## Oryza sativa Os09g0258600 Os09g0258600 protein

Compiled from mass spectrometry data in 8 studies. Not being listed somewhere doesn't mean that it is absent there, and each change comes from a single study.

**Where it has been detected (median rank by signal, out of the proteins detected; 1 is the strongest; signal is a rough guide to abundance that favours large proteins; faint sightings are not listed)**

seed — #170 of 6000 (1 study)
cultured cells — #210 of 1900 (1 study)
seedling — #360 of 4200 (1 study)
leaf — #770 of 7500 (5 studies, 540 to 3800)
shoot — #1200 of 4300 (1 study)
shoot (Oryza sativa with Rhizoctonia solani) — #1200 of 4300 (1 study)

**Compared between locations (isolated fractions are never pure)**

seed vs leaf, in Oryza sativa: 7.3x higher (n=3)